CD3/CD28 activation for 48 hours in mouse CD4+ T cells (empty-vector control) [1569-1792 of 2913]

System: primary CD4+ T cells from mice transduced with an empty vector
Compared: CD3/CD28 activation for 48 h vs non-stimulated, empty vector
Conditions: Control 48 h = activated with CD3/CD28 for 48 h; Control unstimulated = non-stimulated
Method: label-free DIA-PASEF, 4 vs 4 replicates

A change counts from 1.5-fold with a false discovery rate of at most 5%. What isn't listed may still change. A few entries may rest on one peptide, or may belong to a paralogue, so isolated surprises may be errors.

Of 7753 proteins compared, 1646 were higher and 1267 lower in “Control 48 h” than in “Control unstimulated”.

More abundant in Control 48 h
Praf2 – PRA1 family protein 2; 1.9×, 4/4 agree
Serpinb9 – Leukocyte elastase inhibitor; 1.9×, 4/4 agree
Gtse1 – G2 and S phase-expressed protein 1; 1.9×, 4/4 agree
Pinx1 – PIN2/TERF1-interacting telomerase inhibitor 1; 1.9×, 4/4 agree
Mtrf1 – Peptide chain release factor 1, mitochondrial; 1.9×, 4/4 agree
Jagn1 – Protein jagunal homolog 1; 1.9×, 4/4 agree
Cdca7 – Cell division cycle-associated protein 7; 1.9×, 4/4 agree
Chst2 – Carbohydrate sulfotransferase 2; 1.9×, 4/4 agree
Tapbpl – Tapasin-related protein; 1.9×, 4/4 agree
Syngr2 – Synaptogyrin-2; 1.9×, 4/4 agree
Vmp1 – Vacuole membrane protein 1; 1.9×, 4/4 agree
Rrp7a – Ribosomal RNA-processing protein 7 homolog A; 1.9×, 4/4 agree
Rnf7 – RING-box protein 2; 1.9×, 4/4 agree
Gnptab – N-acetylglucosamine-1-phosphotransferase subunits alpha/beta; 1.9×, 4/4 agree
Tmed9 – Transmembrane emp24 domain-containing protein 9; 1.9×, 4/4 agree
Noa1 – Nitric oxide-associated protein 1; 1.9×, 4/4 agree
Yif1a – Protein YIF1A; 1.9×, 4/4 agree
Klhl42 – Kelch-like protein 42; 1.9×, 3/3 agree
Kgd4 – Alpha-ketoglutarate dehydrogenase component 4; 1.9×, 4/4 agree
Tomm70 – Mitochondrial import receptor subunit TOM70; 1.9×, 4/4 agree
Cebpb – CCAAT/enhancer-binding protein beta; 1.9×, 4/4 agree
Gorasp1 – Golgi reassembly-stacking protein 1; 1.9×, 4/4 agree
Zbed5 – Coiled-coil-helix-coiled-coil-helix domain containing 2-like; 1.9×, 4/4 agree
Alg14 – UDP-N-acetylglucosamine transferase subunit ALG14; 1.9×, 4/4 agree
Arl1 – ADP-ribosylation factor-like protein 1; 1.9×, 4/4 agree
Csde1 – Cold shock domain-containing protein E1; 1.9×, 4/4 agree
Hip1 – Huntingtin-interacting protein 1; 1.9×, 4/4 agree
Sema4b – Semaphorin-4B; 1.9×, 4/4 agree
Abhd6 – Monoacylglycerol lipase ABHD6; 1.9×, 4/4 agree
Coq3 – Ubiquinone biosynthesis O-methyltransferase, mitochondrial; 1.9×, 4/4 agree
Rrp1 – Ribosomal RNA processing protein 1 homolog A; 1.9×, 4/4 agree
Aup1 – Lipid droplet-regulating VLDL assembly factor AUP1; 1.9×, 4/4 agree
Ino80d – INO80 complex subunit D; 1.9×, 4/4 agree
Stk3 – Serine/threonine-protein kinase 3; 1.9×, 4/4 agree
Pttg1 – Securin; 1.9×, 4/4 agree
Slc25a17 – Peroxisomal membrane protein PMP34; 1.9×, 4/4 agree
Sco2 – Protein SCO2 homolog, mitochondrial; 1.9×, 4/4 agree
Mrpl10 – Large ribosomal subunit protein uL10m; 1.9×, 4/4 agree
Emc6 – ER membrane protein complex subunit 6; 1.9×, 4/4 agree
Armcx3 – Armadillo repeat-containing X-linked protein 3; 1.9×, 4/4 agree
Zcchc9 – Zinc finger CCHC domain-containing protein 9; 1.9×, 4/4 agree
Fam3a – Protein FAM3A; 1.9×, 4/4 agree
Pycr2 – Pyrroline-5-carboxylate reductase 2; 1.9×, 4/4 agree
Slc9a8 – Sodium/hydrogen exchanger 8; 1.9×, 4/4 agree
Eral1 – GTPase Era, mitochondrial; 1.9×, 4/4 agree
Golim4 – Golgi integral membrane protein 4; 1.9×, 4/4 agree
Plscr1 – Phospholipid scramblase 1; 1.9×, 4/4 agree
Aatf – Protein AATF; 1.9×, 4/4 agree
Mcu – Calcium uniporter protein, mitochondrial; 1.9×, 4/4 agree
Urgcp – Up-regulator of cell proliferation; 1.9×, 4/4 agree
Bet1 – BET1 homolog; 1.9×, 4/4 agree
Emc10 – ER membrane protein complex subunit 10; 1.9×, 4/4 agree
Mrps25 – Small ribosomal subunit protein mS25; 1.9×, 4/4 agree
Ankrd40 – Ankyrin repeat domain-containing protein 40; 1.9×, 4/4 agree
Lrpap1 – Alpha-2-macroglobulin receptor-associated protein; 1.9×, 4/4 agree
Il27ra – Interleukin-27 receptor subunit alpha; 1.9×, 4/4 agree
Sel1l – Protein sel-1 homolog 1; 1.9×, 4/4 agree
Calcrl – Calcitonin gene-related peptide type 1 receptor; 1.9×, 4/4 agree
Baz1a – Bromodomain adjacent to zinc finger domain 1A; 1.9×, 4/4 agree
Cox20 – Cytochrome c oxidase assembly protein COX20, mitochondrial; 1.9×, 4/4 agree
C2cd2l – Phospholipid transfer protein C2CD2L; 1.9×, 4/4 agree
Kcnn4 – Intermediate conductance calcium-activated potassium channel protein 4; 1.9×, 4/4 agree
Nol10 – Nucleolar protein 10; 1.9×, 4/4 agree
Aurka – Aurora kinase A; 1.9×, 4/4 agree
Mrps24 – Small ribosomal subunit protein uS3m; 1.9×, 4/4 agree
Mrps18b – Small ribosomal subunit protein mS40; 1.9×, 4/4 agree
Gnl3l – Guanine nucleotide-binding protein-like 3-like protein; 1.9×, 4/4 agree
Taf1c – TATA box-binding protein-associated factor RNA polymerase I subunit C; 1.9×, 4/4 agree
Crlf2 – Cytokine receptor-like factor 2; 1.9×, 4/4 agree
Icmt – Protein-S-isoprenylcysteine O-methyltransferase; 1.9×, 4/4 agree
Znf263 – Zinc finger protein 263; 1.8×, 4/4 agree
Ak6 – Adenylate kinase isoenzyme 6; 1.8×, 4/4 agree
Tmem209 – Transmembrane protein 209; 1.8×, 4/4 agree
Cenpm – Centromere protein M; 1.8×, 4/4 agree
Pam16 – Mitochondrial import inner membrane translocase subunit TIM16; 1.8×, 4/4 agree
Slc66a3 – Solute carrier family 66 member 3; 1.8×, 4/4 agree
Mettl5 – rRNA N(6)-adenosine-methyltransferase METTL5; 1.8×, 4/4 agree
Surf2 – Surfeit locus protein 2; 1.8×, 4/4 agree
Mfn2 – Mitofusin-2; 1.8×, 4/4 agree
Repin1 – DNA-binding protein REPIN1; 1.8×, 4/4 agree
Emc8 – ER membrane protein complex subunit 8; 1.8×, 4/4 agree
Glipr1 – Glioma pathogenesis-related protein 1; 1.8×, 4/4 agree
Nat9 – Alpha/beta-tubulin-N-acetyltransferase 9; 1.8×, 4/4 agree
Lrrc8d – Volume-regulated anion channel subunit LRRC8D; 1.8×, 4/4 agree
Abhd16a – Phosphatidylserine lipase ABHD16A; 1.8×, 4/4 agree
Tmem214 – Transmembrane protein 214; 1.8×, 4/4 agree
Hacd3 – Very-long-chain (3R)-3-hydroxyacyl-CoA dehydratase 3; 1.8×, 4/4 agree
Ndufaf2 – NADH dehydrogenase [ubiquinone] 1 alpha subcomplex assembly factor 2; 1.8×, 4/4 agree
Mbtps1 – Membrane-bound transcription factor site-1 protease; 1.8×, 4/4 agree
Mtch2 – Mitochondrial carrier homolog 2; 1.8×, 4/4 agree
Nefh – Neurofilament heavy polypeptide; 1.8×, 4/4 agree
Tmem39b – Transmembrane protein 39B; 1.8×, 4/4 agree
Sec63 – Translocation protein SEC63 homolog; 1.8×, 4/4 agree
Slirp – SRA stem-loop-interacting RNA-binding protein, mitochondrial; 1.8×, 4/4 agree
Cd160 – CD160 antigen; 1.8×, 4/4 agree
Wdr36 – WD repeat domain 36; 1.8×, 4/4 agree
Ndufb6 – NADH dehydrogenase [ubiquinone] 1 beta subcomplex subunit 6; 1.8×, 4/4 agree
Nufip2 – FMR1-interacting protein NUFIP2; 1.8×, 4/4 agree
Ddx27 – Probable ATP-dependent RNA helicase DDX27; 1.8×, 4/4 agree
Gtf2h2 – General transcription factor IIH subunit 2; 1.8×, 4/4 agree
Leprotl1 – Leptin receptor overlapping transcript-like 1; 1.8×, 4/4 agree
Wdr43 – WD repeat-containing protein 43; 1.8×, 4/4 agree
Vkorc1 – Vitamin K epoxide reductase complex subunit 1; 1.8×, 4/4 agree
Sigmar1 – Sigma non-opioid intracellular receptor 1; 1.8×, 4/4 agree
Itpk1 – Inositol-tetrakisphosphate 1-kinase; 1.8×, 4/4 agree
Aimp2 – Aminoacyl tRNA synthase complex-interacting multifunctional protein 2; 1.8×, 4/4 agree
Mrps18c – Small ribosomal subunit protein bS18m; 1.8×, 4/4 agree
Mrps22 – Small ribosomal subunit protein mS22; 1.8×, 4/4 agree
Ube2e1 – Ubiquitin-conjugating enzyme E2 E1; 1.8×, 4/4 agree
Fndc3a – Fibronectin type-III domain-containing protein 3A; 1.8×, 4/4 agree
Tgs1 – Trimethylguanosine synthase; 1.8×, 4/4 agree
Pdcd11 – Protein RRP5 homolog; 1.8×, 4/4 agree

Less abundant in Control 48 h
Ncapg – Non-SMC condensin I complex, subunit G; 1.8×, 4/4 agree
Eno1 – Alpha-enolase; 1.8×, 4/4 agree
Helb – DNA helicase B; 1.8×, 4/4 agree
Gbp10 – Guanylate-binding protein 10; 1.8×, 4/4 agree
Elf2 – ETS-related transcription factor Elf-2; 1.8×, 4/4 agree
Haao – 3-hydroxyanthranilate 3,4-dioxygenase; 1.8×, 3/3 agree
Dock2 – Dedicator of cytokinesis protein 2; 1.8×, 4/4 agree
Pdk1 – [Pyruvate dehydrogenase (acetyl-transferring)] kinase isozyme 1, mitochondrial; 1.8×, 4/4 agree
Zfand6 – AN1-type zinc finger protein 6; 1.8×, 4/4 agree
Cep57 – Centrosomal protein of 57 kDa; 1.8×, 4/4 agree
Bcl7b – B-cell CLL/lymphoma 7 protein family member B; 1.8×, 4/4 agree
Plaat3 – Phospholipase A and acyltransferase 3; 1.8×, 4/4 agree
Col9a1 – Collagen alpha-1(IX) chain; 1.8×, 4/4 agree
Cast – Calpastatin; 1.8×, 4/4 agree
Snx12 – Sorting nexin 12; 1.8×, 4/4 agree
Tfcp2 – Alpha-globin transcription factor CP2; 1.8×, 3/3 agree
Nampt – Nicotinamide phosphoribosyltransferase; 1.8×, 4/4 agree
Rps6ka3 – Ribosomal protein S6 kinase alpha-3; 1.8×, 4/4 agree
H2az1/H2az2 – Histone H2A.Z; 1.8×, 4/4 agree
Aip – AH receptor-interacting protein; 1.8×, 4/4 agree
Srsf2 – Serine/arginine-rich splicing factor 2; 1.8×, 4/4 agree
Plekhg2 – Pleckstrin homology domain-containing family G member 2; 1.8×, 3/3 agree
Tns1 – Tensin-1; 1.8×, 4/4 agree
Asap1 – Arf-GAP with SH3 domain, ANK repeat and PH domain-containing protein 1; 1.8×, 4/4 agree
Fam32a – Protein FAM32A; 1.8×, 4/4 agree
Cd2 – T-cell surface antigen CD2; 1.8×, 4/4 agree
Pik3cd – phosphatidylinositol-4,5-bisphosphate 3-kinase; 1.8×, 4/4 agree
Pstpip1 – Proline-serine-threonine phosphatase-interacting protein 1; 1.8×, 4/4 agree
Bag1 – BAG family molecular chaperone regulator 1; 1.8×, 4/4 agree
Rbm8a – RNA-binding protein 8A; 1.8×, 4/4 agree
Eefsec – Selenocysteine-specific elongation factor; 1.8×, 4/4 agree
Znf740 – Zinc finger protein 740; 1.8×, 4/4 agree
Slx4 – Structure-specific endonuclease subunit SLX4; 1.8×, 4/4 agree
Psmb8 – Proteasome subunit beta type-8; 1.8×, 4/4 agree
Sh3bp1 – SH3 domain-binding protein 1; 1.8×, 4/4 agree
Rab37 – Ras-related protein Rab-37; 1.8×, 4/4 agree
Treml2 – Trem-like transcript 2 protein; 1.8×, 4/4 agree
Arhgap19 – Rho GTPase-activating protein 19; 1.8×, 4/4 agree
Calm1/Calm2/Calm3 – Calmodulin-1; 1.8×, 4/4 agree
Pde3b – cGMP-inhibited 3',5'-cyclic phosphodiesterase 3B; 1.8×, 4/4 agree
Bzw2 – eIF5-mimic protein 1; 1.8×, 4/4 agree
Sh3bgrl – Adapter Sh3bgrl; 1.8×, 4/4 agree
Gabpb2 – GA-binding protein subunit beta-2; 1.8×, 4/4 agree
Pqbp1 – Polyglutamine-binding protein 1; 1.8×, 4/4 agree
Dpp4 – Dipeptidyl peptidase 4; 1.8×, 4/4 agree
Cdkn2aip – CDKN2A-interacting protein; 1.8×, 4/4 agree
Taldo1 – Transaldolase; 1.8×, 4/4 agree
Arhgap30 – Rho GTPase activating protein 30; 1.8×, 4/4 agree
Nanp – N-acylneuraminate-9-phosphatase; 1.8×, 4/4 agree
Akna – Microtubule organization protein AKNA; 1.8×, 4/4 agree
Shcbp1 – SHC SH2 domain-binding protein 1; 1.8×, 4/4 agree
Psph – Phosphoserine phosphatase; 1.8×, 4/4 agree
Ecm1 – Extracellular matrix protein 1; 1.7×, 4/4 agree
Shc1 – SHC-transforming protein 1; 1.7×, 4/4 agree
Xpa – DNA repair protein complementing XP-A cells homolog; 1.7×, 4/4 agree
Arrdc1 – Arrestin domain-containing protein 1; 1.7×, 4/4 agree
Camk1d – Calcium/calmodulin-dependent protein kinase type 1D; 1.7×, 4/4 agree
Ldlrap1 – Low density lipoprotein receptor adapter protein 1; 1.7×, 4/4 agree
Baz2b – Bromodomain adjacent to zinc finger domain protein 2B; 1.7×, 3/3 agree
Ezr – Ezrin; 1.7×, 4/4 agree
Vrk2 – Serine/threonine-protein kinase VRK2; 1.7×, 4/4 agree
Fkbp1a – Peptidyl-prolyl cis-trans isomerase FKBP1A; 1.7×, 4/4 agree
Cutc – Copper homeostasis protein cutC homolog; 1.7×, 4/4 agree
Naa80 – N-alpha-acetyltransferase 80; 1.7×, 4/4 agree
Ccdc43 – Coiled-coil domain-containing protein 43; 1.7×, 4/4 agree
Fam168a – Protein FAM168A; 1.7×, 4/4 agree
Ing2 – Inhibitor of growth protein 2; 1.7×, 4/4 agree
Themis – Protein THEMIS; 1.7×, 4/4 agree
Usp5 – Ubiquitin carboxyl-terminal hydrolase; 1.7×, 4/4 agree
Dis3l2 – DIS3-like exonuclease 2; 1.7×, 4/4 agree
Rrad – GTP-binding protein RAD; 1.7×, 4/4 agree
Mus81 – Structure-specific endonuclease subunit MUS81; 1.7×, 4/4 agree
Aldh6a1 – Methylmalonate-semialdehyde/malonate-semialdehyde dehydrogenase [acylating], mitochondrial; 1.7×, 4/4 agree
Cd47 – Leukocyte surface antigen CD47; 1.7×, 4/4 agree
Lsm14a – Protein LSM14 homolog A; 1.7×, 4/4 agree
Map3k3 – Mitogen-activated protein kinase kinase kinase 3; 1.7×, 4/4 agree
Gm10778 – Predicted gene 10778; 1.7×, 4/4 agree
Brd4 – Bromodomain-containing protein 4; 1.7×, 4/4 agree
Git2 – GIT ArfGAP 2; 1.7×, 4/4 agree
Q9CRW3 – UPF0538 protein C2orf76 homolog; 1.7×, 2/2 agree
Smyd4 – Protein-lysine N-methyltransferase SMYD4; 1.7×, 4/4 agree
Psme3ip1 – PSME3-interacting protein; 1.7×, 4/4 agree
Lsm6 – U6 snRNA-associated Sm-like protein LSm6; 1.7×, 4/4 agree
Znf512 – Zinc finger protein 512; 1.7×, 4/4 agree
Maf1 – Repressor of RNA polymerase III transcription MAF1 homolog; 1.7×, 4/4 agree
Alyref – THO complex subunit 4; 1.7×, 4/4 agree
Atg3 – Ubiquitin-like-conjugating enzyme ATG3; 1.7×, 4/4 agree
Dffa – DNA fragmentation factor subunit alpha; 1.7×, 4/4 agree
Eri1 – 3'-5' exoribonuclease 1; 1.7×, 4/4 agree
Ggact – Gamma-glutamylaminecyclotransferase; 1.7×, 4/4 agree
Fbxo22 – F-box only protein 22; 1.7×, 4/4 agree
Lsm8 – U6 snRNA-associated Sm-like protein LSm8; 1.7×, 4/4 agree
Pbk – Lymphokine-activated killer T-cell-originated protein kinase; 1.7×, 4/4 agree
Gdi2 – Rab GDP dissociation inhibitor beta; 1.7×, 4/4 agree
Tcf20 – Transcription factor 20; 1.7×, 4/4 agree
Rpa2 – Replication protein A 32 kDa subunit; 1.7×, 4/4 agree
Srgap2 – SLIT-ROBO Rho GTPase-activating protein 2; 1.7×, 4/4 agree
Dtymk – Thymidylate kinase; 1.7×, 4/4 agree
Cd2ap – CD2-associated protein; 1.7×, 4/4 agree
Akr1a1 – Aldo-keto reductase family 1 member A1; 1.7×, 4/4 agree
Tinf2 – TERF1-interacting nuclear factor 2; 1.7×, 4/4 agree
Ass1 – Argininosuccinate synthase; 1.7×, 4/4 agree
Ska2 – SKA complex subunit 2; 1.7×, 4/4 agree
Gm56451 – Predicted gene, 56451; 1.7×, 2/2 agree
Ube2k – Ubiquitin-conjugating enzyme E2 K; 1.7×, 4/4 agree
Kat6a – Histone acetyltransferase KAT6A; 1.7×, 4/4 agree
Rfc2 – Replication factor C subunit 2; 1.7×, 4/4 agree
Cd4 – T-cell surface glycoprotein CD4; 1.7×, 4/4 agree
Sbf1 – Myotubularin-related protein 5; 1.7×, 4/4 agree
Birc5 – Baculoviral IAP repeat-containing protein 5; 1.7×, 4/4 agree
Hnrnpul1 – Heterogeneous nuclear ribonucleoprotein U-like protein 1; 1.7×, 4/4 agree
Mri1 – Methylthioribose-1-phosphate isomerase; 1.7×, 4/4 agree